Rv3747 Conserved protein, Mycobacterium tuberculosis

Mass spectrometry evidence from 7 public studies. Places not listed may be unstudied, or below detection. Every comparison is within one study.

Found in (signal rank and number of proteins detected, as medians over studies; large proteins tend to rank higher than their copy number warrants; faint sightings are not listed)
- cultured cells  #320 of 2000 (6 studies, 61 to 690)

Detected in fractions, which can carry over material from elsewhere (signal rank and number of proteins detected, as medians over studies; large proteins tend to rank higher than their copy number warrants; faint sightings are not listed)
- cultured cells, culture medium  #130 of 730 (1 study)

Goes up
- acid stress pH 4.5 vs pH 6.5 — culture filtrate of Mycobacterium tuberculosis clinical isolate S169 cultures — 1.9-fold (n=3)